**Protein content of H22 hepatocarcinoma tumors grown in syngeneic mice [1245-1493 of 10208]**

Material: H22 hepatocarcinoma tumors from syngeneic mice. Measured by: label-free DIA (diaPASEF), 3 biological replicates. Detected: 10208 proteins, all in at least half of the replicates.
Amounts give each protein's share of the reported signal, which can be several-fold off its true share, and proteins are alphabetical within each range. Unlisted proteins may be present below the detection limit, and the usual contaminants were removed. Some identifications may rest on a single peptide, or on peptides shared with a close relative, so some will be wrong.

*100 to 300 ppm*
- 3-ketoacyl-CoA thiolase, mitochondrial (Acaa2)
- Very long-chain specific acyl-CoA dehydrogenase, mitochondrial (Acadvl)
- Apoptotic chromatin condensation inducer in the nucleus (Acin1)
- Adenosine deaminase (Ada)
- Proteasomal ubiquitin receptor ADRM1 (Adrm1)
- Adipocyte enhancer-binding protein 1 (Aebp1)
- Afamin (Afm)
- Acylglycerol kinase, mitochondrial (Agk)
- Aminoacyl tRNA synthase complex-interacting multifunctional protein 1 (Aimp1)
- Aminoacyl tRNA synthase complex-interacting multifunctional protein 2 (Aimp2)
- Delta-aminolevulinic acid dehydratase (Alad)
- Protein AMBP (Ambp)
- AMP deaminase 2 (Ampd2)
- Rabankyrin-5 (Ankfy1)
- Anillin (Anln)
- Anoctamin-6 (Ano6)
- Amine oxidase [copper-containing] 3 (Aoc3)
- AP-2 complex subunit mu (Ap2m1)
- ADP-ribosylation factor 5 (Arf5)
- ADP-ribosylation factor 6 (Arf6)
- Rho guanine nucleotide exchange factor 1 (Arhgef1)
- ADP-ribosylation factor-like protein 1 (Arl1)
- ADP-ribosylation factor-like protein 8A (Arl8a)
- Actin-related protein 2/3 complex subunit 5-like protein (Arpc5l)
- ATPase family AAA domain-containing protein 3A (Atad3a)
- Plasma membrane calcium-transporting ATPase 1 (Atp2b1)
- V-type proton ATPase subunit F (Atp6v1f)
- Ataxin-2-like protein (Atxn2l)
- Bcl-2 homologous antagonist/killer (Bak1)
- Biliverdin reductase A (Blvra)
- eIF5-mimic protein 1 (Bzw2)
- Multifunctional protein CAD (Cad)
- Cell division cycle and apoptosis regulator protein 1 (Ccar1)
- Leukocyte surface antigen CD47 (Cd47)
- Macrosialin (Cd68)
- Hsp90 co-chaperone Cdc37 (Cdc37)
- Cell division cycle 5-like protein (Cdc5l)
- Chitinase-like protein 3 (Chil3)
- Chloride intracellular channel protein 5 (Clic5)
- ATP-dependent Clp protease proteolytic subunit, mitochondrial (Clpp)
- UMP-CMP kinase (Cmpk1)
- COP9 signalosome complex subunit 2 (Cops2)
- COP9 signalosome complex subunit 5 (Cops5)
- Cytochrome c oxidase subunit 6A1, mitochondrial (Cox6a1)
- Cold shock domain-containing protein E1 (Csde1)
- Tyrosine-protein kinase CSK (Csk)
- Cysteine and glycine-rich protein 1 (Csrp1)
- Cleavage stimulation factor subunit 2 (Cstf2)
- Catenin delta-1 (Ctnnd1)
- CTP synthase 2 (Ctps2)
- Protein CutA (Cuta)
- CYFIP-related Rac1 interactor B (Cyrib)
- Disabled homolog 2 (Dab2)
- Disabled homolog 2-interacting protein (Dab2ip)
- Acyl-CoA-binding protein (Dbi)
- Drebrin-like protein (Dbnl)
- Decorin (Dcn)
- m7GpppX diphosphatase (Dcps)
- dCTP pyrophosphatase 1 (Dctpp1)
- ATP-dependent RNA helicase DDX18 (Ddx18)
- ATP-dependent RNA helicase DDX24 (Ddx24)
- ATP-dependent RNA helicase DDX42 (Ddx42)
- Probable ATP-dependent RNA helicase DDX46 (Ddx46)
- 2,4-dienoyl-CoA reductase [(3E)-enoyl-CoA-producing], mitochondrial (Decr1)
- Protein DEK (Dek)
- Dehydrogenase/reductase SDR family member 7B (Dhrs7b)
- DnaJ homolog subfamily C member 7 (Dnajc7)
- DnaJ homolog subfamily C member 8 (Dnajc8)
- Dynamin-1-like protein (Dnm1l)
- DNA (cytosine-5)-methyltransferase 1 (Dnmt1)
- Proteasome adapter and scaffold protein ECM29 (Ecpas)
- Epidermal growth factor receptor (Egfr)
- EH domain-containing protein 4 (Ehd4)
- ER membrane protein complex subunit 1 (Emc1)
- ER membrane protein complex subunit 3 (Emc3)
- GTPase Era, mitochondrial (Eral1)
- Endoplasmic reticulum-Golgi intermediate compartment protein 1 (Ergic1)
- Erlin-2 (Erlin2)
- Extended synaptotagmin-2 (Esyt2)
- NADPH:adrenodoxin oxidoreductase, mitochondrial (Fdxr)
- Flap endonuclease 1 (Fen1)
- Peptidyl-prolyl cis-trans isomerase FKBP11 (Fkbp11)
- Peptidyl-prolyl cis-trans isomerase FKBP5 (Fkbp5)
- Flotillin-1 (Flot1)
- Fascin (Fscn1)
- FUN14 domain-containing protein 2 (Fundc2)
- Glyoxalase domain-containing protein 4 (Glod4)
- Glutaredoxin-1 (Glrx)
- Guanine nucleotide-binding protein G(I)/G(S)/G(O) subunit gamma-4 (Gng4)
- General transcription factor II-I (Gtf2i)
- Hemoglobin subunit beta-2 (Hbb-b2)
- Host cell factor 1 (Hcfc1)
- Hematopoietic lineage cell-specific protein (Hcls1)
- Hexokinase HKDC1 (Hkdc1)
- High mobility group protein B2 (Hmgb2)
- Heme oxygenase 2 (Hmox2)
- Hsp70-binding protein 1 (Hspbp1)
- Basement membrane-specific heparan sulfate proteoglycan core protein (Hspg2)
- Serine protease HTRA2, mitochondrial (Htra2)
- E3 ubiquitin-protein ligase HUWE1 (Huwe1)
- Isopentenyl-diphosphate Delta-isomerase 1 (Idi1)
- Protein Red (Ik)
- Inhibitor of carbonic anhydrase (Inhca)
- Isovaleryl-CoA dehydrogenase, mitochondrial (Ivd)
- Kinectin (Ktn1)
- La-related protein 1 (Larp1)
- Protein LSM12 (Lsm12)
- Lymphocyte-specific protein 1 (Lsp1)
- Putative RNA-binding protein Luc7-like 1 (Luc7l)
- Luc7-like protein 3 (Luc7l3)
- NAD-dependent malic enzyme, mitochondrial (Me2)
- Microsomal glutathione S-transferase 1 (Mgst1)
- Glutathione S-transferase 3, mitochondrial (Mgst3)
- mRNA turnover protein 4 homolog (Mrto4)
- Cytochrome c oxidase subunit 1 (Mtco1)
- Diphosphomevalonate decarboxylase (Mvd)
- Myosin-14 (Myh14)
- N-alpha-acetyltransferase 10 (Naa10)
- N-alpha-acetyltransferase 50 (Naa50)
- NEDD8-activating enzyme E1 regulatory subunit (Nae1)
- NAD(P)H-hydrate epimerase (Naxe)
- Neutral cholesterol ester hydrolase 1 (Nceh1)
- Acyl carrier protein, mitochondrial (Ndufab1)
- Adaptin ear-binding coat-associated protein 2 (Necap2)
- Omega-amidase NIT2 (Nit2)
- Neurolysin, mitochondrial (Nln)
- Neuroplastin (Nptn)
- Nardilysin (Nrdc)
- Propionyl-CoA carboxylase alpha chain, mitochondrial (Pcca)
- Phosphoenolpyruvate carboxykinase [GTP], mitochondrial (Pck2)
- Prefoldin subunit 1 (Pfdn1)
- Prefoldin subunit 5 (Pfdn5)
- Peptidoglycan recognition protein 1 (Pglyrp1)
- PHD finger-like domain-containing protein 5A (Phf5a)
- Phosphatidylinositol-binding clathrin assembly protein (Picalm)
- Phosphatidylinositol transfer protein beta isoform (Pitpnb)
- Plasminogen receptor (KT) (Plgrkt)
- Multifunctional procollagen lysine hydroxylase and glycosyltransferase LH3 (Plod3)
- Peptidyl-prolyl cis-trans isomerase C (Ppic)
- Protein phosphatase 1 regulatory subunit 7 (Ppp1r7)
- Serine/threonine-protein phosphatase 2A 55 kDa regulatory subunit B alpha isoform (Ppp2r2a)
- Prolargin (Prelp)
- U4/U6 small nuclear ribonucleoprotein Prp4 (Prpf4)
- Ribose-phosphate pyrophosphokinase 2 (Prps2)
- Phosphoribosyl pyrophosphate synthase-associated protein 2 (Prpsap2)
- Proteasome subunit beta type-10 (Psmb10)
- 26S proteasome regulatory subunit 8 (Psmc5)
- 26S proteasome non-ATPase regulatory subunit 9 (Psmd9)
- KH domain-containing RNA-binding protein QKI (Qki)
- Ras-related protein Rab-21 (Rab21)
- E3 SUMO-protein ligase RanBP2 (Ranbp2)
- Protein RER1 (Rer1)
- RNA-binding protein with serine-rich domain 1 (Rnps1)
- Large ribosomal subunit protein eL38 (Rpl38)
- Small ribosomal subunit protein uS19 (Rps15)
- Ribonucleoside-diphosphate reductase subunit M2 (Rrm2)
- Ribosomal RNA processing protein 1 homolog A (Rrp1)
- Ras suppressor protein 1 (Rsu1)
- RNA-splicing ligase RtcB homolog (Rtcb)
- Protein S100-A11 (S100a11)
- Sterol carrier protein 2 (Scp2)
- Protein transport protein Sec23A (Sec23a)
- Serine protease inhibitor A3F (Serpina3f)
- Pigment epithelium-derived factor (Serpinf1)
- Plasma protease C1 inhibitor (Serping1)
- Splicing factor 3A subunit 1 (Sf3a1)
- Splicing factor 3B subunit 5 (Sf3b5)
- Sideroflexin-1 (Sfxn1)
- Endophilin-A2 (Sh3gl1)
- Serine hydroxymethyltransferase, cytosolic (Shmt1)
- Tricarboxylate transport protein, mitochondrial (Slc25a1)
- Sodium-coupled neutral amino acid symporter 2 (Slc38a2)
- Band 3 anion transport protein (Slc4a1)
- SWI/SNF-related matrix-associated actin-dependent regulator of chromatin subfamily A member 4 (Smarca4)
- SWI/SNF complex subunit SMARCC1 (Smarcc1)
- Structural maintenance of chromosomes protein 3 (Smc3)
- Structural maintenance of chromosomes flexible hinge domain-containing protein 1 (Smchd1)
- U5 small nuclear ribonucleoprotein 40 kDa protein (Snrnp40)
- Sorting nexin-3 (Snx3)
- Sorting nexin-9 (Snx9)
- Signal peptidase complex subunit 3 (Spcs3)
- Signal recognition particle receptor subunit alpha (Srpra)
- Signal recognition particle receptor subunit beta (Srprb)
- Microtubule nucleation factor SSNA1 (Ssna1)
- FACT complex subunit SSRP1 (Ssrp1)
- Succinate--CoA ligase [GDP-forming] subunit beta, mitochondrial (Suclg2)
- FACT complex subunit SPT16 (Supt16h)
- Transgelin (Tagln)
- Threonine--tRNA ligase 2, cytoplasmic (Tars3)
- Transcription elongation regulator 1 (Tcerg1)
- Protein-glutamine gamma-glutamyltransferase 2 (Tgm2)
- Mitochondrial import inner membrane translocase subunit Tim10 (Timm10)
- Transmembrane 9 superfamily member 3 (Tm9sf3)
- Calcium load-activated calcium channel (Tmco1)
- Transmembrane protein 14C (Tmem14c)
- Tumor necrosis factor receptor superfamily member 11B (Tnfrsf11b)
- Transformer-2 protein homolog alpha (Tra2a)
- CCA tRNA nucleotidyltransferase 1, mitochondrial (Trnt1)
- Tastin (Troap)
- Twinfilin-1 (Twf1)
- UDP-N-acetylhexosamine pyrophosphorylase-like protein 1 (Uap1l1)
- UTP--glucose-1-phosphate uridylyltransferase (Ugp2)
- UDP-glucuronosyltransferase 1A7 (Ugt1a7)
- Regulator of nonsense transcripts 1 (Upf1)
- Ubiquitin carboxyl-terminal hydrolase 9X (Usp9x)
- Vasodilator-stimulated phosphoprotein (Vasp)
- Serine/threonine-protein kinase VRK1 (Vrk1)
- WASH complex subunit 5 (Washc5)
- WD repeat-containing protein 43 (Wdr43)
- WD repeat-containing protein 5 (Wdr5)
- Xaa-Pro aminopeptidase 1 (Xpnpep1)
- Exportin-5 (Xpo5)
- Tyrosine--tRNA ligase, cytoplasmic (Yars1)

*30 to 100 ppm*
- Uncharacterized protein C11orf96 homolog (Ag2)
- ATP synthase F(0) complex subunit k, mitochondrial (Atp5mk)
- Bystin (Bysl)
- Complement decay-accelerating factor, GPI-anchored (Cd55)
- Cystatin-C (Cst3)
- Src substrate cortactin (Cttn)
- ATP-dependent RNA helicase DDX1 (Ddx1)
- Probable ATP-dependent RNA helicase DDX27 (Ddx27)
- DnaJ homolog subfamily C member 3 (Dnajc3)
- Eukaryotic translation initiation factor 4 gamma 2 (Eif4g2)
- Protein FAM162A (Fam162a)
- Fatty acyl-CoA reductase 1 (Far1)
- Elongation factor G, mitochondrial (Gfm1)
- Guanine nucleotide-binding protein subunit alpha-13 (Gna13)
- Inverted formin-2 (Inf2)
- Ubiquitin-like protein ISG15 (Isg15)
- Ragulator complex protein LAMTOR1 (Lamtor1)
- Leucine-rich repeat-containing protein 40 (Lrrc40)
- U6 snRNA-associated Sm-like protein LSm4 (Lsm4)
- NFU1 iron-sulfur cluster scaffold homolog, mitochondrial (Nfu1)
- Ig kappa chain V-III region PC 2154 (P01674)
- Phospholipase B-like 1 (Plbd1)
- Protein phosphatase methylesterase 1 (Ppme1)
- Serine/threonine-protein phosphatase 2A catalytic subunit alpha isoform (Ppp2ca)
- PC4 and SFRS1-interacting protein (Psip1)
- Small ribosomal subunit protein mS39 (Ptcd3)
- SUMO-activating enzyme subunit 1 (Sae1)
- Vesicle-trafficking protein SEC22b (Sec22b)
- Septin-2 (Septin2)
- Sideroflexin-3 (Sfxn3)
- Electrogenic aspartate/glutamate antiporter SLC25A12, mitochondrial (Slc25a12)
- E3 ubiquitin-protein ligase SMURF1 (Smurf1)
- Serine/arginine-rich splicing factor 10 (Srsf10)
- Serine/arginine-rich splicing factor 5 (Srsf5)
- Tumor protein D54 (Tpd52l2)
- Vacuolar protein sorting-associated protein 4B (Vps4b)